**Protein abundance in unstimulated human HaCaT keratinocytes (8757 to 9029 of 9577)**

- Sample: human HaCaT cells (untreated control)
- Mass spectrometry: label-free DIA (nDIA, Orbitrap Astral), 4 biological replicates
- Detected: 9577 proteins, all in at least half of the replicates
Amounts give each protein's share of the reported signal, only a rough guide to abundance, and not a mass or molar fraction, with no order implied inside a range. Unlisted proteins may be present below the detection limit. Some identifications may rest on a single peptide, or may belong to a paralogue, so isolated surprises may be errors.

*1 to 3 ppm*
- ABHD2 Monoacylglycerol lipase ABHD2
- ACVR1B Activin receptor type-1B
- AKIP1 A-kinase-interacting protein 1
- ANKS6 Ankyrin repeat and SAM domain-containing protein 6
- ANO8 Anoctamin-8
- ANTKMT Adenine nucleotide translocase lysine N-methyltransferase
- AREL1 Apoptosis-resistant E3 ubiquitin protein ligase 1
- ARHGAP39 Rho GTPase-activating protein 39
- ARHGEF3 Rho guanine nucleotide exchange factor 3
- ARHGEF4 Rho guanine nucleotide exchange factor 4
- ARV1 Protein ARV1
- ASB8 Ankyrin repeat and SOCS box protein 8
- ASNSD1 Asparagine synthetase domain-containing protein 1
- ATXN7 Ataxin-7
- AVPI1 Arginine vasopressin-induced protein 1
- BBS9 Protein PTHB1
- BCAS1 Breast carcinoma-amplified sequence 1
- BCDIN3D RNA 5'-monophosphate methyltransferase
- BCL6 B-cell lymphoma 6 protein
- BCL7A B-cell CLL/lymphoma 7 protein family member A
- BTBD7 BTB/POZ domain-containing protein 7
- BTN3A3 Butyrophilin subfamily 3 member A3
- C1orf21 Uncharacterized protein C1orf21
- C1QTNF3 Complement C1q tumor necrosis factor-related protein 3
- C2CD2 C2 domain-containing protein 2
- CADM4 Cell adhesion molecule 4
- CASP8AP2 CASP8-associated protein 2
- CASP9 Caspase-9
- CCDC14 Coiled-coil domain-containing protein 14
- CCDC88C Protein Daple
- CCHCR1 Coiled-coil alpha-helical rod protein 1
- CCNE1 G1/S-specific cyclin-E1
- CCNF Cyclin-F
- CD14 Monocyte differentiation antigen CD14
- CDH8 Cadherin-8
- CEP104 Centrosomal protein of 104 kDa
- CEP135 Centrosomal protein of 135 kDa
- CEP83 Centrosomal protein of 83 kDa
- CEP89 Centrosomal protein of 89 kDa
- CFLAR CASP8 and FADD-like apoptosis regulator
- CISD3 CDGSH iron-sulfur domain-containing protein 3, mitochondrial
- CMBL Carboxymethylenebutenolidase homolog
- CMC4 Cx9C motif-containing protein 4
- CMTM8 CKLF-like MARVEL transmembrane domain-containing protein 8
- CNST Consortin
- COL1A1 Collagen alpha-1(I) chain
- COL4A1 Collagen alpha-1(IV) chain
- CORO6 Coronin-6
- CPAP Centrosomal P4.1-associated protein
- CRAMP1 Protein cramped-like
- CTC1 CST complex subunit CTC1
- CTSV Cathepsin L2
- CYB561D1 Probable transmembrane reductase CYB561D1
- DCD Dermcidin
- DCLRE1A DNA cross-link repair 1A protein
- DEPDC1B DEP domain-containing protein 1B
- DGCR6 Protein DGCR6
- DLX5 Homeobox protein DLX-5
- DMBT1 Scavenger receptor cysteine-rich domain-containing protein DMBT1
- DNAAF3 Dynein axonemal assembly factor 3
- DNAJC15 DnaJ homolog subfamily C member 15
- DONSON Protein downstream neighbor of Son
- DYNLT3 Dynein light chain Tctex-type 3
- DYRK2 Dual specificity tyrosine-phosphorylation-regulated kinase 2
- E2F3 Transcription factor E2F3
- E2F8 Transcription factor E2F8
- ELK1 ETS domain-containing protein Elk-1
- ELOVL6 Very long chain fatty acid elongase 6
- EML1 Echinoderm microtubule-associated protein-like 1
- EVC2 Limbin
- FAM135A Protein FAM135A
- FAM53C Protein FAM53C
- FANCF Fanconi anemia group F protein
- FBXL17 F-box/LRR-repeat protein 17
- FBXW4 F-box/WD repeat-containing protein 4
- FOXO1 Forkhead box protein O1
- FRMD3 FERM domain-containing protein 3
- FRS2 Fibroblast growth factor receptor substrate 2
- GATA2 Endothelial transcription factor GATA-2
- GJB2 Gap junction beta-2 protein
- GK5 Glycerol kinase 5
- GMFG Glia maturation factor gamma
- GSTM1 Glutathione S-transferase Mu 1
- GSTM4 Glutathione S-transferase Mu 4
- GSTO2 Glutathione S-transferase omega-2
- GUCD1 Protein GUCD1
- HACE1 E3 ubiquitin-protein ligase HACE1
- HEMK1 MTRF1L release factor glutamine methyltransferase
- HOMER2 Homer protein homolog 2
- HRH1 Histamine H1 receptor
- HYKK Hydroxylysine kinase
- IDNK Probable gluconokinase
- IDS Iduronate 2-sulfatase
- IKZF5 Zinc finger protein Pegasus
- IL20RB Interleukin-20 receptor subunit beta
- INAFM2 Putative transmembrane protein INAFM2
- INPP5E Phosphatidylinositol polyphosphate 5-phosphatase type IV
- IPP Actin-binding protein IPP
- IRX3 Iroquois-class homeodomain protein IRX-3
- ISG20 Interferon-stimulated gene 20 kDa protein
- ITGB3BP Centromere protein R
- JAG2 Protein jagged-2
- JDP2 Jun dimerization protein 2
- JOSD2 Josephin-2
- KATNIP Katanin-interacting protein
- KCNK1 Potassium channel subfamily K member 1
- KCNT1 Potassium channel subfamily T member 1
- KDM6B Lysine-specific demethylase 6B
- KIAA0753 Protein moonraker
- KLHL24 Kelch-like protein 24
- KLHL28 Kelch-like protein 28
- KRT20 Keratin, type I cytoskeletal 20
- LIN7B Protein lin-7 homolog B
- LMO4 LIM domain transcription factor LMO4
- LRP11 Low-density lipoprotein receptor-related protein 11
- LYRM1 LYR motif-containing protein 1
- MAGED1 Melanoma-associated antigen D1
- MALL MAL-like protein
- MAP1A Microtubule-associated protein 1A
- MARCHF7 E3 ubiquitin-protein ligase MARCHF7
- MBD6 Methyl-CpG-binding domain protein 6
- MBLAC1 Metallo-beta-lactamase domain-containing protein 1
- MBNL3 Muscleblind-like protein 3
- METTL25 Probable methyltransferase-like protein 25
- METTL8 tRNA N(3)-cytidine methyltransferase METTL8, mitochondrial
- MEX3C RNA-binding E3 ubiquitin-protein ligase MEX3C
- MFSD9 Major facilitator superfamily domain-containing protein 9
- MICA MHC class I polypeptide-related sequence A
- MIER2 Mesoderm induction early response protein 2
- MINDY1 Ubiquitin carboxyl-terminal hydrolase MINDY-1
- MITF Microphthalmia-associated transcription factor
- MLF1 Myeloid leukemia factor 1
- MMACHC Cyanocobalamin reductase / alkylcobalamin dealkylase
- MTF1 Metal regulatory transcription factor 1
- MTMR11 Myotubularin-related protein 11
- MTRF1L Peptide chain release factor 1-like, mitochondrial
- MYBL2 Myb-related protein B
- N4BP2 NEDD4-binding protein 2
- NAIF1 Nuclear apoptosis-inducing factor 1
- NCOA1 Nuclear receptor coactivator 1
- NDST3 Bifunctional heparan sulfate N-deacetylase/N-sulfotransferase 3
- NEIL2 Endonuclease 8-like 2
- NEO1 Neogenin
- NFIL3 Nuclear factor interleukin-3-regulated protein
- NINJ1 Ninjurin-1
- NIPA2 Magnesium transporter NIPA2
- NIPAL3 NIPA-like protein 3
- NPRL2 GATOR1 complex protein NPRL2
- NR1D2 Nuclear receptor subfamily 1 group D member 2
- NRP1 Neuropilin-1
- NUDT7 Peroxisomal coenzyme A diphosphatase NUDT7
- OGFRL1 Opioid growth factor receptor-like protein 1
- OLFML2A Olfactomedin-like protein 2A
- OLR1 Oxidized low-density lipoprotein receptor 1
- OVOL1 Putative transcription factor Ovo-like 1
- P2RX4 P2X purinoceptor 4
- PALB2 Partner and localizer of BRCA2
- PAM Peptidyl-glycine alpha-amidating monooxygenase
- PAOX Peroxisomal N(1)-acetyl-spermine/spermidine oxidase
- PARD6A Partitioning defective 6 homolog alpha
- PCDHGB2 Protocadherin gamma-B2
- PCDHGB5 Protocadherin gamma-B5
- PECR Peroxisomal trans-2-enoyl-CoA reductase
- PET117 Protein PET117 homolog, mitochondrial
- PEX7 Peroxisomal targeting signal 2 receptor
- PIGL N-acetylglucosaminyl-phosphatidylinositol de-N-acetylase
- PIGX GPI alpha-1,4-mannosyltransferase I, stabilizing subunit
- PIPSL Putative PIP5K1A and PSMD4-like protein
- PJA2 E3 ubiquitin-protein ligase Praja-2
- PLA2G2A Phospholipase A2, membrane associated
- PLEKHG5 Pleckstrin homology domain-containing family G member 5
- PLEKHJ1 Pleckstrin homology domain-containing family J member 1
- PLXND1 Plexin-D1
- POSTN Periostin
- PPARD Peroxisome proliferator-activated receptor delta
- PPP2R2B Serine/threonine-protein phosphatase 2A 55 kDa regulatory subunit B beta isoform
- PPP2R5B Serine/threonine-protein phosphatase 2A 56 kDa regulatory subunit beta isoform
- PRICKLE3 Prickle planar cell polarity protein 3
- PRKCE Protein kinase C epsilon type
- RAB3A Ras-related protein Rab-3A
- RARA Retinoic acid receptor alpha
- RARB Retinoic acid receptor beta
- RBAK RB-associated KRAB zinc finger protein
- RBM43 RNA-binding protein 43
- RFFL E3 ubiquitin-protein ligase rififylin
- RFXANK DNA-binding protein RFXANK
- RGL3 Ral guanine nucleotide dissociation stimulator-like 3
- RHBDL2 Rhomboid-related protein 2
- RIC1 Guanine nucleotide exchange factor subunit RIC1
- RND3 Rho-related GTP-binding protein RhoE
- RNF121 E3 ubiquitin ligase RNF121
- RNF138 E3 ubiquitin-protein ligase RNF138
- RSAD1 Radical S-adenosyl methionine domain-containing protein 1, mitochondrial
- RTKN2 Rhotekin-2
- RUSC2 AP-4 complex accessory subunit RUSC2
- RYBP RING1 and YY1-binding protein
- SCAND1 SCAN domain-containing protein 1
- SCAPER S phase cyclin A-associated protein in the endoplasmic reticulum
- SELENOK Selenoprotein K
- SEMA3D Semaphorin-3D
- SEMA4D Semaphorin-4D
- SESN1 Sestrin-1
- SETD6 N-lysine methyltransferase SETD6
- SGSM3 Small G protein signaling modulator 3
- SIRPB1 Signal-regulatory protein beta-1
- SLC15A3 Solute carrier family 15 member 3
- SLC25A14 Brain mitochondrial carrier protein 1
- SLC25A38 Mitochondrial glycine transporter
- SLC25A52 Mitochondrial nicotinamide adenine dinucleotide transporter SLC25A52
- SLC29A2 Equilibrative nucleoside transporter 2
- SLC2A9 Solute carrier family 2, facilitated glucose transporter member 9
- SLC35A3 UDP-N-acetylglucosamine transporter
- SLC36A1 Proton-coupled amino acid transporter 1
- SLC4A11 Solute carrier family 4 member 11
- SLC4A8 Electroneutral sodium bicarbonate exchanger 1
- SLC7A11 Cystine/glutamate transporter
- SLX4IP Protein SLX4IP
- SNRPB Small nuclear ribonucleoprotein-associated proteins B and B'
- SREBF2 Sterol regulatory element-binding protein 2
- STARD4 StAR-related lipid transfer protein 4
- STEAP2 Metalloreductase STEAP2
- STIL SCL-interrupting locus protein
- SULT1E1 Sulfotransferase 1E1
- SUSD2 Sushi domain-containing protein 2
- SUV39H1 Histone-lysine N-methyltransferase SUV39H1
- TBC1D31 TBC1 domain family member 31
- TCF19 Transcription factor 19
- TCHP Trichoplein keratin filament-binding protein
- TEC Tyrosine-protein kinase Tec
- TGFBR2 TGF-beta receptor type-2
- TGIF2 Homeobox protein TGIF2
- THBD Thrombomodulin
- TICAM1 TIR domain-containing adapter molecule 1
- TIGD2 Tigger transposable element-derived protein 2
- TINCR Ubiquitin domain-containing protein TINCR
- TM4SF1 Transmembrane 4 L6 family member 1
- TMCO6 Transmembrane and coiled-coil domain-containing protein 6
- TMEM248 Transmembrane protein 248
- TMEM39A Transmembrane protein 39A
- TMOD2 Tropomodulin-2
- TNFAIP1 BTB/POZ domain-containing adapter for CUL3-mediated RhoA degradation protein 2
- TNFRSF10A Tumor necrosis factor receptor superfamily member 10A
- TNKS Poly [ADP-ribose] polymerase tankyrase-1
- TPGS1 Tubulin polyglutamylase complex subunit 1
- TRAPPC14 Trafficking protein particle complex subunit 14
- TRDMT1 tRNA (cytosine(38)-C(5))-methyltransferase
- TRIM31 E3 ubiquitin-protein ligase TRIM31
- TROAP Tastin
- TSPAN4 Tetraspanin-4
- TSPAN5 Tetraspanin-5
- TTC31 Tetratricopeptide repeat protein 31
- TUBE1 Tubulin epsilon chain
- TUBG2 Tubulin gamma-2 chain
- TVP23B Golgi apparatus membrane protein TVP23 homolog B
- VWA1 von Willebrand factor A domain-containing protein 1
- WNT11 Protein Wnt-11
- XIRP2 Xin actin-binding repeat-containing protein 2
- ZBED4 Zinc finger BED domain-containing protein 4
- ZBTB14 Zinc finger and BTB domain-containing protein 14
- ZBTB24 Zinc finger and BTB domain-containing protein 24
- ZBTB3 Zinc finger and BTB domain-containing protein 3
- ZBTB48 Zinc finger and BTB domain-containing protein 48
- ZNF131 Zinc finger protein 131
- ZNF146 Zinc finger protein OZF
- ZNF189 Zinc finger protein 189
- ZNF224 Zinc finger protein 224
- ZNF317 Zinc finger protein 317
- ZNF33B Zinc finger protein 33B
- ZNF608 Zinc finger protein 608
- ZNF652 Zinc finger protein 652
- ZNF672 Zinc finger protein 672
- ZNF688 Zinc finger protein 688
- ZNF845 Zinc finger protein 845